== Ubiquitination sites in human cultured cells with and without NOD2 stimulation ==

Human cultured cells were either left unstimulated or stimulated to activate the intracellular bacterial sensor NOD2. Digests were then enriched with an antibody against the di-glycine remnant that trypsin leaves on ubiquitinated lysines, and the sites were compared between conditions. NOD2 signals through the adaptor kinase RIPK2, which is heavily ubiquitinated by E3 ligases such as XIAP to recruit downstream kinases and activate NF-kB.

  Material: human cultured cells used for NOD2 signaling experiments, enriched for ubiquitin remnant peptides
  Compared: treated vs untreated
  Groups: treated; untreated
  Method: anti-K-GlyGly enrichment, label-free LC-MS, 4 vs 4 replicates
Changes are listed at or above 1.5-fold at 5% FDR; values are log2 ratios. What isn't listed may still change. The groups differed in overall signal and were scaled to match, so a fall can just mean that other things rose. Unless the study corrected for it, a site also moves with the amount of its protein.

Of 9915 ubiquitination (GlyGly on lysine) sites compared, 6 were higher and 2 lower in “treated” than in “untreated”.

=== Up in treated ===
  RIPK2 K410 – Receptor-interacting serine/threonine-protein kinase 2 [O43353]  +3.7, 4/4 agree
  ATF7IP K594 – Activating transcription factor 7-interacting protein 1 [Q6VMQ6]  +3.1, 3/3 agree
  NSUN2 K445 – RNA cytosine C(5)-methyltransferase NSUN2 [Q08J23]  +2.5, 3/3 agree
  MLKL K331 – Mixed lineage kinase domain-like protein [Q8NB16]  +2.0, 2/2 agree
  TNFAIP3 K81 – Tumor necrosis factor alpha-induced protein 3 [A0A087WXL5]  +1.7, 4/4 agree
  TNIP1 K389 – TNFAIP3-interacting protein 1 [Q15025]  +1.5, 4/4 agree

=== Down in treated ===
  UBE2M K72 – NEDD8-conjugating enzyme Ubc12 [P61081]  -2.8, 2/2 agree
  LBR K147 – Delta(14)-sterol reductase LBR [Q14739]  -2.7, 2/2 agree

RIPK2 K410 shows by far the largest increase, as expected if ubiquitination of the adaptor kinase is a central step in NOD2 signaling. TNFAIP3 (A20) and TNIP1 (ABIN1) are NF-kB-induced feedback regulators, so their higher site signals may partly reflect more of the protein rather than more modification per site. Site intensities here are not corrected for the abundance of the parent proteins.